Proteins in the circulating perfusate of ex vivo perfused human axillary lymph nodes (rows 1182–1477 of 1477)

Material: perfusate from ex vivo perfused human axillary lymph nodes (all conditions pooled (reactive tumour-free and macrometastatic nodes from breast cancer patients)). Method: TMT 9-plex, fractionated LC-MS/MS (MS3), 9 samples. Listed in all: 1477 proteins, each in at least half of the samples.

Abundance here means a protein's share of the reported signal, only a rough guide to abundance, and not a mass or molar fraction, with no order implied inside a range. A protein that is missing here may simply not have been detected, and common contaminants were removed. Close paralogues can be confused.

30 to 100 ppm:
Gene,Accession
ABCB6,Q9NP58
ACACA,Q13085
ACACB,O00763
ACSS3,Q9H6R3
ADPRS,Q9NX46
AGA,P20933
ALDH16A1,Q8IZ83
ANK2,Q01484
AP2B1,P63010
ARHGAP17,Q68EM7
ARHGAP18,Q8N392
ARMCX2,Q7L311
ARPC1B,O15143
ARPC4,P59998
ATP2A3,Q93084
ATP5IF1,Q9UII2
BABAM1,Q9NWV8
BAG6,P46379
BTF3,P20290
BTF3L4,Q96K17
CADM1,Q9BY67
CADM3,Q8N126
CAMK2D,Q13557
CBX1,P83916
CD248,Q9HCU0
CD93,Q9NPY3
CDH13,P55290
CFHR4,Q92496
CHCHD4,Q8N4Q1
CIAO2A,Q9H5X1
CNP,P09543
COL4A2,P08572
COL5A3,P25940
COPA,P53621
COQ9,O75208
CPQ,Q9Y646
CRELD2,Q6UXH1
CRISP3,P54108
CTBS,Q01459
DDRGK1,Q96HY6
DDX1,Q92499
DNAJB4,Q9UDY4
DNAJB6,O75190
DNASE2,O00115
DNM1L,O00429
DNM2,P50570
DNPEP,Q9ULA0
EEF1D,P29692
EFHD1,Q9BUP0
EIF2S3,P41091
EIF4G1,Q04637
ELOB,Q15370
EML2,O95834
EPRS1,P07814
EPX,P11678
FBLN5,Q9UBX5
FNBP1,Q96RU3
FNTA,P49354
FRZB,Q92765
FUCA2,Q9BTY2
FUS,P35637
GBP2,P32456
GCLM,P48507
GMFB,P60983
GMPR2,Q9P2T1
GPC1,P35052
GPD1L,Q8N335
GPS1,Q13098
GSPT1,P15170
H1-5,P16401
HARS1,P12081
HBE1,P02100
HDLBP,Q00341
HMGB1,P09429
HMGN2,P05204
HMOX2,P30519
HNRNPAB,Q99729
HP1BP3,Q5SSJ5
HS1BP3,Q53T59
HSD17B4,P51659
HSP90AB4P,Q58FF6
IGHV1-18,A0A0C4DH31
IGHV4-4,A0A075B6R2
IGLC7,A0M8Q6
IGLV3-27,P01718
IGLV8-61,A0A075B6I0
IPO7,O95373
JUP,P14923
LAMA2,P24043
LBP,P18428
LCAT,P04180
LCN2,P80188
LGALS7,P47929
LMCD1,Q9NZU5
LMOD1,P29536
LPA,P08519
MAGED2,Q9UNF1
MARCKSL1,P49006
MATN2,O00339
MATR3,P43243
MMP2,P08253
MST1,P26927
MTARC1,Q5VT66
MYL2,P10916
MYO6,Q9UM54
MYOC,Q99972
MYOF,Q9NZM1
NCF1B,A6NI72
NDUFS5,O43920
NEFH,P12036
NIBAN1,Q9BZQ8
NNMT,P40261
NPEPL1,Q8NDH3
NPLOC4,Q8TAT6
OPA1,O60313
P0DOX4,P0DOX4
PAICS,P22234
PAIP1,Q9H074
PDHA1,P08559
PDHB,P11177
PGM3,O95394
PHLDB1,Q86UU1
PITPNB,P48739
PLTP,P55058
PPBP,P02775
PPP1R12A,O14974
PRKACA,P17612
PRMT5,O14744
PROC,P04070
PSMB8,P28062
PSMD10,O75832
PSMD3,O43242
PSMD6,Q15008
PTPN6,P29350
PTPRC,P08575
PYGM,P11217
RAB10,P61026
RAB6A,P20340
RALY,Q9UKM9
RAP2B,P61225
RARS1,P54136
RIDA,P52758
RNASE2,P10153
RNF123,Q5XPI4
RNF213,Q63HN8
RPL10,P27635
S100P,P25815
SCRN2,Q96FV2
SDHA,P31040
SF3B4,Q15427
SFPQ,P23246
SGSH,P51688
SHBG,P04278
SNRNP200,O75643
SNX1,Q13596
SORD,Q00796
SRSF1,Q07955
SSBP1,Q04837
STRAP,Q9Y3F4
STX12,Q86Y82
SULT1A4,P0DMN0
SUMF2,Q8NBJ7
SYNE2,Q8WXH0
TCEAL3,Q969E4
TIMP2,P16035
TJP1,Q07157
TJP2,Q9UDY2
TMSB10,P63313
TMT1A,Q9H8H3
TOM1,O60784
TP53BP1,Q12888
TPK1,Q9H3S4
TST,Q16762
TWF2,Q6IBS0
UBAP2L,Q14157
UBR4,Q5T4S7
VPS26A,O75436
VPS28,Q9UK41
WDR5,P61964
YOD1,Q5VVQ6
ZCCHC8,Q6NZY4

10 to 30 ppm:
Gene name,Protein id
AARS1,P49588
ABCA8,O94911
ACTBL2,Q562R1
ACTN2,P35609
ANK3,Q12955
ANP32B,Q92688
ANXA3,P12429
ARPC5,O15511
CAB39,Q9Y376
CBR3,O75828
CD300LF,Q8TDQ1
CHCHD2,Q9Y6H1
CHMP5,Q9NZZ3
CIAO1,O76071
COL12A1,Q99715
COPS2,P61201
CORO7,P57737
CPB1,P15086
CRLF3,Q8IUI8
DCLK1,O15075
DEFA1,P59665
DNAJB2,P25686
EFEMP2,O95967
EPB41L1,Q9H4G0
EPS15L1,Q9UBC2
F10,P00742
FAM114A1,Q8IWE2
FBP2,O00757
FKBP2,P26885
FUBP1,Q96AE4
GALK1,P51570
GAPVD1,Q14C86
GMPR,P36959
GPLD1,P80108
H2AC6,Q93077
HBQ1,P09105
HLA-B,P01889
HLA-C,P10321
HSPA2,P54652
HUWE1,Q7Z6Z7
ICAM1,P05362
IGHV1-2,P23083
IGHV1-46,P01743
IGHV1-69D,A0A0B4J2H0
IGHV3-23,P01764
IGHV3-48,P01763
IGHV3-74,A0A0B4J1X5
IGHV5-10-1,A0A0J9YXX1
IGKV1-6,A0A0C4DH72
IGKV2-40,A0A087WW87
IGKV3-20,P01619
IGKV3D-20,A0A0C4DH25
ILF2,Q12905
ILVBL,A1L0T0
IST1,P53990
ITLN1,Q8WWA0
ITSN1,Q15811
KRT7,P08729
LRRFIP1,Q32MZ4
LYN,P07948
LZIC,Q8WZA0
MMP9,P14780
MPRIP,Q6WCQ1
MVD,P53602
MYL1,P05976
MYL4,P12829
NFIA,Q12857
NUDC,Q9Y266
PCBP1,Q15365
PCBP3,P57721
PFAS,O15067
PHB1,P35232
PLEKHO2,Q8TD55
POTEF,A5A3E0
PTPN11,Q06124
RAB14,P61106
RAB1A,P62820
RAB21,Q9UL25
RAB8A,P61006
RAP1A,P62834
REEP5,Q00765
RETREG2,Q8NC44
RETREG3,Q86VR2
RMDN1,Q96DB5
RPLP1,P05386
SAE1,Q9UBE0
SCGB1D2,O95969
SEPTIN14,Q6ZU15
STAT1,P42224
TFF1,P04155
TUBB2A,Q13885
UBE2L3,P68036
UBE2L5,A0A1B0GUS4
UFD1,Q92890
WASHC2A,Q641Q2

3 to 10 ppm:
Gene name,Protein id
BSDC1,Q9NW68
CNN2,Q99439
DKK3,Q9UBP4
GBP1,P32455
H2AC11,P0C0S8
HLA-DRA,P01903
IGHV3-20,A0A0C4DH32
IGHV4-30-2,A0A087WSY4
IGKV2D-30,A0A075B6S6
KIF16B,Q96L93
KRT18,P05783
MIA3,Q5JRA6
MYH14,Q7Z406
PFKP,Q01813
PML,P29590
PRPSAP2,O60256
PSMD12,O00232
PTPN1,P18031
U2SURP,O15042

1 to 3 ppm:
Gene,Accession
IGKV1-17,P01599